# Arabidopsis thaliana RPL17 Large ribosomal subunit protein bL17c

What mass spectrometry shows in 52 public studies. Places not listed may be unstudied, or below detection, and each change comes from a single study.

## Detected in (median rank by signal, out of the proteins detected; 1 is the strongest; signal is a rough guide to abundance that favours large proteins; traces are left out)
- rosette; rank 560 of 3800 (3 studies, 430 to 880)
- shoot; rank 670 of 4400 (5 studies, 390 to 2800)
- whole plant; rank 720 of 4600 (5 studies, 59 to 1300)
- seedling; rank 930 of 4100 (16 studies, middle half 600 to 1200)
- leaf; rank 780 of 2600 (13 studies, middle half 510 to 920)
- seedling (Arabidopsis thaliana with Actinacidiphila cocklensis); rank 1000 of 2400 (1 study)
- seedling (Arabidopsis thaliana with Actinacidiphila bryophytorum); rank 1100 of 2400 (1 study)
- seed; rank 2600 of 7800 (1 study)
- leaf epidermis (Arabidopsis thaliana with Fusarium graminearum); rank 2400 of 3600 (1 study)
- leaf epidermis; rank 2600 of 3700 (1 study)

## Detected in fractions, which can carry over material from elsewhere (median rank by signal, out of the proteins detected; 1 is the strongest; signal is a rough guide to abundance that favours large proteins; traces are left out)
- seed, monosomes; rank 450 of 6300 (1 study)
- shoot, thylakoids; rank 320 of 2600 (1 study)
- leaf, thylakoid membranes; rank 270 of 1100 (3 studies, 250 to 310)
- leaf, membranes; rank 450 of 2600 (1 study)
- leaf, cell wall; rank 480 of 2300 (1 study)
- inflorescence, nuclei-enriched extract; rank 830 of 3200 (1 study)

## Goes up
- 8 h high light vs normal light [leaves of 5-week-old Arabidopsis thaliana Col-0 plants]: 1.7-fold (n=4)
- imbibed (48 h) vs freshly harvested seeds, polysomal fraction [seeds of Arabidopsis thaliana accession Col-0]: 4.8-fold (n=3)
- clpc1 mutant vs wild type [seedlings of Arabidopsis thaliana Col-0]: 1.6-fold (n=3)
- 24 h white light vs 0 h (etiolated) [whole seedlings of Arabidopsis thaliana Col-0 grown 3 days in the dark]: 2.7-fold (n=3)
- 48 h white light vs 0 h (etiolated) [whole seedlings of Arabidopsis thaliana Col-0 grown 3 days in the dark]: 4.8-fold (n=3)
- 72 h white light vs 0 h (etiolated) [whole seedlings of Arabidopsis thaliana Col-0 grown 3 days in the dark]: 7.7-fold (n=3)
- 96 h white light vs 0 h (etiolated) [whole seedlings of Arabidopsis thaliana Col-0 grown 3 days in the dark]: 9.1-fold (n=3)
- 48 h phosphate resupply vs continued phosphate starvation [shoots of Arabidopsis thaliana seedlings]: 3.7-fold (n=4)

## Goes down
- iron deficiency vs control [rosette leaves of hydroponically grown Arabidopsis thaliana Col-0 plants]: 1.6-fold (n=4)
- simultaneous copper and iron deficiency vs control [rosette leaves of hydroponically grown Arabidopsis thaliana Col-0 plants]: 1.9-fold (n=4)
- cold (5 °C, 7 days) in the dark vs 20 °C at standard light, both with dexamethasone [leaves of hydroponically grown Arabidopsis thaliana plants carrying dexamethasone-inducible HvCKX2 (DEX:CKX)]: 4-fold
- pNHP1 line vs wild type [leaves of 28-day-old Arabidopsis thaliana plants]: 1.8-fold (n=3)
- pNHP2 line vs wild type [leaves of 28-day-old Arabidopsis thaliana plants]: 2.3-fold (n=3)
- Cvi-0 vs Col-0, imbibed seeds, monosomal fraction [seeds of Arabidopsis thaliana accession Cvi-0 vs seeds of Arabidopsis thaliana accession Col-0]: 5.7-fold (n=3)
- gun1-101 clpc1 double mutant (20 days) vs wild type (11 days) [seedlings of Arabidopsis thaliana Col-0]: 1.6-fold (n=3)
- bpg2 mutant with heterozygous uS10c deletion vs wild type [3-day-old Arabidopsis thaliana seedlings]: 4.7-fold (n=3)
- 150 mM NaCl for 2 days vs untreated, in Col-0 [seedlings of Arabidopsis thaliana Col-0]: 5.5-fold (n=3)
- 150 mM NaCl for 2 days vs untreated, in bes1-D [seedlings of Arabidopsis thaliana bes1-D mutant]: 3.9-fold (n=3)
- rof1 rof2 double mutant vs wild type, both at 22 °C [rof1 rof2 double mutant Arabidopsis thaliana seedlings vs wild-type Arabidopsis thaliana seedlings]: 2-fold (n=3)
- lincomycin vs untreated, in Col-0 [6-day-old Arabidopsis thaliana Col-0 seedlings]: 94-fold (n=3)
- lincomycin vs untreated, in gun1-102 mutant [6-day-old Arabidopsis thaliana gun1-102 mutant seedlings]: 100-fold (n=3)
- var1-1 mutant vs wild type, under cold stress at 12 °C [whole Arabidopsis thaliana plants]: 2.7-fold (n=3)
- nitrogen starvation vs control with nitrogen [Arabidopsis thaliana Col-0 plants]: 3.2-fold (n=4)
- nitrogen starvation vs control with nitrogen, in atg5 knockout [Arabidopsis thaliana plants]: 4.5-fold (n=4)
- nitrogen starvation vs control with nitrogen, in atg7 knockout [Arabidopsis thaliana plants]: 5.7-fold (n=4)
- nitrogen starvation vs control with nitrogen, in atg8 nine-gene mutant [Arabidopsis thaliana plants]: 3.5-fold (n=4)